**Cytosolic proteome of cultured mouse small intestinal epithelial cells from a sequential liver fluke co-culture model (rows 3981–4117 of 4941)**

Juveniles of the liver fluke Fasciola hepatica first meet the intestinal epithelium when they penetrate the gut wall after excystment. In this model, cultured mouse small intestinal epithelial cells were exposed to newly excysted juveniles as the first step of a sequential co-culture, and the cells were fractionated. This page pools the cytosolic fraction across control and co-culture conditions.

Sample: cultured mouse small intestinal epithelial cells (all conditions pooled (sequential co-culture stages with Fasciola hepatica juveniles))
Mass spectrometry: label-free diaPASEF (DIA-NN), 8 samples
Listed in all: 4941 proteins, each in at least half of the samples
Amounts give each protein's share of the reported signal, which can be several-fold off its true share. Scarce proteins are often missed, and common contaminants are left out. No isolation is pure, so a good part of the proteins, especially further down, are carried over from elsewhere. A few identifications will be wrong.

gene,share (ppm),known location
Adam15,16,endomembrane system and cell junction
Sh2b1,16,cytoplasm and membrane
Man1a1,16,Golgi
Ftsj1,16,cytoplasm and nucleus
Nip7,16,nucleus and nucleolus
Mkrn2,16,cytoplasm and nucleus
Klhdc4,16,
Arih2,16,nucleus and cytoplasm
Tgfb1i1,16,cell junction and focal adhesion
Cit,16,cytoplasm
Nfatc2ip,16,nucleus and cytoplasm
Hycc1,16,cytoplasm and cytosol
Urgcp,16,cytoplasm and nucleus
Lyn,16,cell membrane and nucleus
Nbea,16,membrane and endomembrane system
Vma21,16,endoplasmic reticulum and cytoplasmic vesicle
Ddx52,16,nucleus and nucleolus
Mrps26,16,mitochondrion
Smarcb1,16,nucleus
Mtif2,16,mitochondrion
Cd82,16,cell membrane and cytoplasmic vesicle
Bri3bp,16,mitochondrion
Ap4b1,16,Golgi
Katna1,16,cytoplasm and midbody
Cldn5,16,cell junction and tight junction
Ppp6r2,16,cytoplasm
Faf2,16,cytoplasm and lipid droplet
Agrn,16,synapse and cell membrane
Eri3,16,
Nfic,16,nucleus
Tex264,16,endoplasmic reticulum and cytoplasmic vesicle
Mrpl43,16,mitochondrion
Clptm1,16,membrane
Rab9a,16,cell membrane and endoplasmic reticulum
Morc3,16,nucleus and nucleoplasm
Ano10,16,cell membrane
Man1b1,16,endoplasmic reticulum
Cfap36,16,nucleus and cytoplasm
Ift172,16,cell projection and cilium
Aldh1l2,16,mitochondrion
Mb21d2,16,
Bak1,16,mitochondrion
Acad8,16,mitochondrion
Ncoa5,16,nucleus
Abhd4,16,
Tpbg,16,cell membrane
Mad1l1,16,nucleus and chromosome
Ehmt1,16,nucleus and chromosome
Rilpl1,15,cytoplasm and cytosol
Mrpl58,15,mitochondrion
Wdr75,15,nucleus and nucleolus
Tor1a,15,endoplasmic reticulum and nucleus
Mettl3,15,nucleus and cytoplasm
Fez2,15,
Vwf,15,secreted and extracellular space
Xpo6,15,nucleus and cytoplasm
Itga1,15,membrane
Arf2,15,Golgi
Gdap2,15,
Mios,15,lysosome
Tulp3,15,nucleus and cell membrane
Zc3h7a,15,
Mrpl1,15,mitochondrion
Gdpd1,15,cytoplasm and membrane
Rab22a,15,endosome membrane and cell membrane
Nfkbib,15,cytoplasm and nucleus
Mrpl37,15,mitochondrion
Pdk1,15,mitochondrion
Ddx24,15,cytoplasm and nucleus
Ranbp6,15,cytoplasm and nucleus
Ssr3,15,endoplasmic reticulum
Taf9,15,nucleus
Ralgapa2,15,cytoplasm
Tbce,15,cytoplasm and cytoskeleton
Sdcbp,15,cell junction and focal adhesion
Ces2e,15,microsome
Irf2bp1,15,nucleus
Ppa2,15,mitochondrion
Camkk2,15,nucleus and cytoplasm
Ankhd1,15,
Mdc1,15,nucleus and chromosome
Gtse1,15,cytoplasm and cytoskeleton
Mrpl47,15,mitochondrion
Kdm5c,15,nucleus
Lmf2,15,endoplasmic reticulum
Pde4d,15,cytoplasm and membrane
Septin6,15,cytoplasm and cytoskeleton
Med15,15,cytoplasm and nucleus
Otud7b/Otud7a,15,cytoplasm and nucleus
Isca1,15,mitochondrion
Slc12a9,15,cell membrane and lysosome
Chmp5,15,cytoplasm and cytosol
Kat7,15,nucleus and chromosome
Fam89b,15,cytoplasm and cell projection
Nacc1,15,nucleus and cytoplasm
Commd1,15,nucleus and cytoplasm
Dock5,15,cytoplasm and cell membrane
Otulin,15,cytoplasm
Trappc8,15,
Ddx10,15,cytoplasm and nucleus
Setdb1,15,nucleus and chromosome
Pcbd2,15,
Ptpra,15,cell membrane and cell junction
Ldah,15,lipid droplet and endoplasmic reticulum
Nubp2,15,nucleus and cytoplasm
Setd1a,15,nucleus and chromosome
Prag1,15,cytoplasm and nucleus
Kyat3,15,
Cst3,15,secreted
Rel,15,nucleus
Chpf2,15,
Tle5,15,nucleus
Kin,15,nucleus and cytoplasm
Lias,15,mitochondrion
Def6,15,cytoplasm and cell membrane
Brap,15,cytoplasm
Napg,15,membrane and Golgi
Pacsin3,15,cytoplasm and cell membrane
Nme7,15,cytoplasm and cytoskeleton
Tmtc3,15,membrane and endoplasmic reticulum
Tmcc1,15,endoplasmic reticulum
Znfx1,14,mitochondrion and cytoplasm
Egln1,14,cytoplasm and nucleus
Erg,14,nucleus and cytoplasm
Wdr89,14,
Ddias,14,cytoplasm and nucleus
Usp25,14,cytoplasm and nucleus
Brd8,14,nucleus
Spast,14,membrane and endoplasmic reticulum
Cox6b1,14,mitochondrion
Arhgef5,14,nucleus and cytoplasm
Oxa1l,14,mitochondrion
Btd,14,secreted and extracellular space
Nubpl,14,mitochondrion
Supv3l1,14,nucleus and mitochondrion
Sdhaf4,14,mitochondrion
Dhrs4,14,peroxisome